== Glycine max LOC100306603 – UMP-CMP kinase ==

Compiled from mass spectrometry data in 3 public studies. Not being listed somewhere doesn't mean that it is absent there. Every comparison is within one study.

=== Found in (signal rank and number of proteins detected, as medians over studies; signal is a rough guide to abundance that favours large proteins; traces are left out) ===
  root; rank 980 of 5500 (1 study)
  leaf; rank 2900 of 7200 (1 study)
  radicle; rank 2000 of 3100 (1 study)